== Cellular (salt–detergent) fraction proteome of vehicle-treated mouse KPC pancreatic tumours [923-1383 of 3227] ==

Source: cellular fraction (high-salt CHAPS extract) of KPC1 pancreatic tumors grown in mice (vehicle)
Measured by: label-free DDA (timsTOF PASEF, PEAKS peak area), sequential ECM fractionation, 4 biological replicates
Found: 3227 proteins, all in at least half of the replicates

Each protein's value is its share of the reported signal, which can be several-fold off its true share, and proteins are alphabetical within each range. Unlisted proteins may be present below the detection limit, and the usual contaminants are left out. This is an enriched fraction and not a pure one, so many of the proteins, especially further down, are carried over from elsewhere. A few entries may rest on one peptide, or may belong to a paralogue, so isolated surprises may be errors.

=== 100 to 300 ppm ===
Acat2 [Q8CAY6]
Acsl5 [Q8JZR0]
Aldh6a1 [Q9EQ20]
Ankfy1 [Q810B6]
Anxa11 [P97384]
Ap1m1 [P35585]
Apoe [P08226]
Apoh [Q01339]
Arf5 [P84084]
Asah1 [Q9WV54]
Atp2b1 [G5E829]
Atp5mg [Q9CPQ8]
Atp5mk [Q78IK2]
Bax [Q07813]
Blmh [Q8R016]
Bsg [P18572]
C1qb [P14106]
C1qc [Q02105]
Cacybp [Q9CXW3]
Cd9 [P40240]
Cfb [P04186]
Cnn2 [Q08093]
Cops3 [O88543]
Cops4 [O88544]
Coro7 [Q9D2V7]
Cox5a [P12787]
Csrp2 [P97314]
Cyc1 [Q9D0M3]
Cycs [P62897]
Dctn2 [Q99KJ8]
Ddx19a [Q61655]
Ddx39a [Q8VDW0]
Ddx3x [Q62167]
Dhrs1 [Q99L04]
Dnaja1 [P63037]
Dnaja2 [Q9QYJ0]
Eif2s2 [Q99L45]
Eif5b [Q05D44]
Ergic1 [Q9DC16]
Erh [P84089]
Farsa [Q8C0C7]
Fech [P22315]
Fermt3 [Q8K1B8]
Fkbp5 [Q64378]
Ftl1 [P29391]
Fus [P56959]
Gaa [P70699]
Gc [P21614]
Gclm [O09172]
Get3 [O54984]
Gfus [P23591]
Grpel1 [Q99LP6]
H1-0 [P10922]
H2-Ab1 [P14483]
H3c1 [P68433]
Hexb [P20060]
Hnrnph1 [O35737]
Hsd17b11 [Q9EQ06]
Hspb1 [P14602]
IG-A [P01878]
Iqgap2 [Q3UQ44]
Itgb4 [A2A863]
Jup [Q02257]
M6pr [P24668]
Man2a1 [P27046]
Map4 [P27546]
Mars1 [Q68FL6]
Mcm6 [P97311]
Memo1 [Q91VH6]
Mogs [Q80UM7]
Myo18a [Q9JMH9]
Myo6 [Q64331]
Naa15 [Q80UM3]
Napa [Q9DB05]
Naxd [Q9CZ42]
Nckap1 [P28660]
Nsun2 [Q1HFZ0]
Nudc [O35685]
P3h1 [Q3V1T4]
Pc [Q05920]
Pepd [Q11136]
Plp2 [Q9R1Q7]
Pon3 [Q62087]
Prdx4 [O08807]
Psmb6 [Q60692]
Ptbp3 [Q8BHD7]
Qdpr [Q8BVI4]
Rab11b [P46638]
Rab21 [P35282]
Rab5a [Q9CQD1]
Raly [Q64012]
Rbm39 [Q8VH51]
Rdx [P26043]
Rnmt [Q9D0L8]
Rpl35a [O55142]
S100a4 [P07091]
Sae1 [Q9R1T2]
Scpep1 [Q920A5]
Selenbp1 [P17563]
Serpinc1 [P32261]
Serpinf1 [P97298]
Sf3a1 [Q8K4Z5]
Sh3bgrl [Q9JJU8]
Smc1a [Q9CU62]
Snrpe [P62305]
Sntb2 [Q61235]
Snx6 [Q6P8X1]
Spp1 [P10923]
Srsf7 [Q8BL97]
Stxbp2 [Q64324]
Sugt1 [Q9CX34]
Suox [Q8R086]
Tes [P47226]
Tgtp1 [Q62293]
Tkfc [Q8VC30]
Tm9sf2 [P58021]
Tmem43 [Q9DBS1]
Top1 [Q04750]
Trnt1 [Q8K1J6]
Tubb3 [Q9ERD7]
Uba3 [Q8C878]
Ubr4 [A2AN08]
Uchl3 [Q9JKB1]
Vapa [Q9WV55]
Vps29 [Q9QZ88]

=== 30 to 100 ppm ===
Abcf1 [Q6P542]
Abi1 [Q8CBW3]
Abracl [Q4KML4]
Acadsb [Q9DBL1]
Acox1 [Q9R0H0]
Acp1 [Q9D358]
Actl6a [Q9Z2N8]
Adam10 [O35598]
Add1 [Q9QYC0]
Adpgk [Q8VDL4]
Adprh [P54923]
Adrm1 [Q9JKV1]
Adss1 [P28650]
Ago2 [Q8CJG0]
Agps [Q8C0I1]
Aimp2 [Q8R010]
Ak2 [Q9WTP6]
Akr7a2 [Q8CG76]
Aldh3a2 [P47740]
Aldoc [P05063]
Ambp [Q07456]
Ano6 [Q6P9J9]
Anpep [P97449]
Anxa10 [Q9QZ10]
Ap1g1 [P22892]
Ap2a1 [P17426]
Api5 [O35841]
Aqp1 [Q02013]
Arf6 [P62331]
Arl1 [P61211]
Arl6ip5 [Q8R5J9]
Asl [Q91YI0]
Ass1 [P16460]
Atox1 [O08997]
Atp6v1e1 [P50518]
Atp6v1g1 [Q9CR51]
Atp6v1h [Q8BVE3]
Baiap2l1 [Q9DBJ3]
Bcap31 [Q61335]
Bphl [Q8R164]
Btf3 [Q64152]
Bzw1 [Q9CQC6]
C1qa [P98086]
Ca1 [P13634]
Camp [P51437]
Carmil1 [Q6EDY6]
Cars1 [Q9ER72]
Casp6 [O08738]
Ccar1 [Q8CH18]
Cd47 [Q61735]
Cdh13 [Q9WTR5]
Cdk1 [P11440]
Cenpv [Q9CXS4]
Ces2c [Q91WG0]
Cfi [Q61129]
Chd4 [Q6PDQ2]
Clpp [O88696]
Clptm1 [Q8VBZ3]
Clta [O08585]
Comt [O88587]
Cops2 [P61202]
Cops6 [O88545]
Cops8 [Q8VBV7]
Cox5b [P19536]
Cox6b1 [P56391]
Cox6c [Q9CPQ1]
Cpne1 [Q8C166]
Cpt2 [P52825]
Ctps1 [P70698]
Ctsl [P06797]
Cttn [Q60598]
Cul1 [Q9WTX6]
Cux1 [P70403]
Dab2 [P98078]
Dad1 [P61804]
Dazap1 [Q9JII5]
Dbn1 [Q9QXS6]
Dbnl [Q62418]
Dkc1 [Q9ESX5]
Dnajb11 [Q99KV1]
Dnajc10 [Q9DC23]
Dnm1l [Q8K1M6]
Drg1 [P32233]
Dusp3 [Q9D7X3]
Dync1li1 [Q8R1Q8]
Dync1li2 [Q6PDL0]
Eea1 [Q8BL66]
Efhd2 [Q9D8Y0]
Egfr [Q01279]
Eif3g [Q9Z1D1]
Eif3k [Q9DBZ5]
Eif4e [P63073]
Eif4g2 [Q62448]
Eif5 [P59325]
Enpp1 [P06802]
Ephx1 [Q9D379]
Ewsr1 [Q61545]
F2 [P19221]
FAM120A [Q6A0A9]
Farp1 [F8VPU2]
Fbln1 [Q08879]
Fbp2 [P70695]
Fermt2 [Q8CIB5]
Fkbp10 [Q61576]
Flot1 [O08917]
Flot2 [Q60634]
G3bp2 [P97379]
Galk1 [Q9R0N0]
Galnt1 [O08912]
Gbp3 [Q61107]
Gcat [O88986]
Gcn1 [E9PVA8]
Glrx3 [Q9CQM9]
Glul [P15105]
Gmds [Q8K0C9]
Gmfb [Q9CQI3]
Gmppb [Q8BTZ7]
Gnas [P63094]
Gnpnat1 [Q9JK38]
Gorasp2 [Q99JX3]
Gprc5a [Q8BHL4]
Gps1 [Q99LD4]
Gpx3 [P46412]
Gpx4 [O70325]
Grn [P28798]
Gsdmd [Q9D8T2]
Gstm2 [P15626]
H2-K1 [P01901]
Hexa [P29416]
Hmgcs1 [Q8JZK9]
Hnrnph2 [P70333]
Hnrnpul1 [Q8VDM6]
Hp1bp3 [Q3TEA8]
Ifi204 [P0DOV2]
Igf2bp2 [Q5SF07]
Igkv6-17 [P01633]
Impa1 [O55023]
Ipo4 [Q8VI75]
Itga5 [P11688]
Itpa [Q9D892]
Kpna2 [P52293]
Kpna4 [O35343]
Lamb1 [P02469]
Lcn2 [P11672]
Lgals9 [O08573]
Lgmn [O89017]
Lipa [Q9Z0M5]
Lpp [Q8BFW7]
Lsm12 [Q9D0R8]
Lypla1 [P97823]
Lypla2 [Q9WTL7]
Lyz2 [P08905]
Magohb [Q9CQL1]
Man2b1 [O09159]
Maoa [Q64133]
Map1b [P14873]
Map2k1 [P31938]
Marcks [P26645]
Mat2b [Q99LB6]
Mecr [Q9DCS3]
Mmut [P16332]
Mpst [Q99J99]
Mta2 [Q9R190]
Mtarc2 [Q922Q1]
Mydgf [Q9CPT4]
Myo1b [P46735]
Myo1d [Q5SYD0]
Nae1 [Q8VBW6]
Nap1l4 [Q78ZA7]
Nceh1 [Q8BLF1]
Ndufa10 [Q99LC3]
Ndufa12 [Q7TMF3]
Ndufa9 [Q9DC69]
Ndufs3 [Q9DCT2]
Nfu1 [Q9QZ23]
Nid1 [P10493]
Nipsnap1 [O55125]
Nipsnap3b [Q9CQE1]
Nln [Q91YP2]
Nmt1 [O70310]
Nnt [Q61941]
Nomo1 [Q6GQT9]
Nop2 [Q922K7]
Npm3 [Q9CPP0]
Nqo2 [Q9JI75]
Nsdhl [Q9R1J0]
Nt5c [Q9JM14]
Nucb1 [Q02819]
Nudt21 [Q9CQF3]
Ostc [Q78XF5]
Pacsin2 [Q9WVE8]
Pafah1b2 [Q61206]
Palld [Q9ET54]
Parp1 [P11103]
Parva [Q9EPC1]
Pcbd1 [P61458]
Pcca [Q91ZA3]
Pccb [Q99MN9]
Pcolce [Q61398]
Pdcd6 [P12815]
Pdia5 [Q921X9]
Pea15 [Q62048]
Pgm3 [Q9CYR6]
Pgrmc2 [Q80UU9]
Phpt1 [Q9DAK9]
Pla2g4a [P47713]
Plaur [P35456]
Plcb3 [P51432]
Plin3 [Q9DBG5]
Plpbp [Q9Z2Y8]
Pmpcb [Q9CXT8]
Podxl [Q9R0M4]
Ppil1 [Q9D0W5]
Ppp1cc [P63087]
Ppp5c [Q60676]
Ppt1 [O88531]
Prelp [Q9JK53]
Prkaa1 [Q5EG47]
Prune1 [Q8BIW1]
Prxl2a [Q9CYH2]
Psmb5 [O55234]
Psmb9 [P28076]
Ptgr1 [Q91YR9]
Ptms [Q9D0J8]
Purb [O35295]
Pycr2 [Q922Q4]
Pycr3 [Q9DCC4]
Pygl [Q9ET01]
Rab27b [Q99P58]
Rab5b [P61021]
Rab6a [P35279]
Rab8a [P55258]
Rac2 [Q05144]
Ranbp1 [P34022]
Raver1 [Q9CW46]
Rbbp7 [Q60973]
Rbm14 [Q8C2Q3]
Rbmxl1 [Q91VM5]
Rcn2 [Q8BP92]
Rcn3 [Q8BH97]
Reep5 [Q60870]
Rhog [P84096]
Rnf213 [E9Q555]
Rock2 [P70336]
Rpl36 [P47964]
Rpl36a [P83882]
Rsl1d1 [Q8BVY0]
Sacm1l [Q9EP69]
Samd9l [Q69Z37]
Sar1a [P36536]
Sar1b [Q9CQC9]
Scamp3 [O35609]
Scp2 [P32020]
Sec11a [Q9R0P6]
Sec13 [Q9D1M0]
Sec61a1 [P61620]
Selenof [Q9ERR7]
Serbp1 [Q9CY58]
Serpina1d [Q00897]
Serping1 [P97290]
Sf1 [Q64213]
Sgpl1 [Q8R0X7]
Sgta [Q8BJU0]
Sh3glb1 [Q9JK48]
Siglec1 [Q62230]
Skic8 [Q9ERF3]
Slc12a2 [P55012]
Slc16a1 [P53986]
Slc25a1 [Q8JZU2]
Slc25a11 [Q9CR62]
Slc25a12 [Q8BH59]
Slc2a1 [P17809]
Slk [O54988]
Smu1 [Q3UKJ7]
Snrnp40 [Q6PE01]
Snrnp70 [Q62376]
Snrpa [Q62189]
Snrpa1 [P57784]
Snrpd1 [P62315]
Snrpg [P62309]
Snrpn [P63163]
Snx9 [Q91VH2]
Soat1 [Q61263]
Spcs1 [Q9D958]
Spcs2 [Q9CYN2]
Sptlc1 [O35704]
Sqor [Q9R112]
Srp54 [P14576]
Srp68 [Q8BMA6]
Srpra [Q9DBG7]
Srprb [P47758]
Srsf2 [Q62093]
Ssr1 [Q9CY50]
Ssrp1 [Q08943]
Stard10 [Q9JMD3]
Stat3 [P42227]
Stoml2 [Q99JB2]
Stx7 [O70439]
Supt16h [Q920B9]
Surf4 [Q64310]
Syngr2 [O55101]
Tapbp [Q9R233]
Tars2 [Q3UQ84]
Tfrc [Q62351]
Timm44 [O35857]
Tiprl [Q8BH58]
Tm9sf3 [Q9ET30]
Tmco1 [Q921L3]
Tmed9 [Q99KF1]
Tmpo [Q61033]
Tmx1 [Q8VBT0]
Tmx3 [Q8BXZ1]
Tnpo1 [Q8BFY9]
Tomm22 [Q9CPQ3]
Tpm2 [P58774]
Tpr [F6ZDS4]
Tra2b [P62996]
Ttr [P07309]
Tuba1a [P68369]
Tuba1c [P68373]
Tuba4a [P68368]
Twf2 [Q9Z0P5]
Txndc12 [Q9CQU0]
Txndc17 [Q9CQM5]
U2af1 [Q9D883]
Uba2 [Q9Z1F9]
Uba5 [Q8VE47]
Uba6 [Q8C7R4]
Umps [P13439]
Uqcrfs1 [Q9CR68]
Urod [P70697]
Usp9x [P70398]
Vill [Q91YD6]
Vps26a [P40336]
Vps4b [P46467]
Ybx1 [P62960]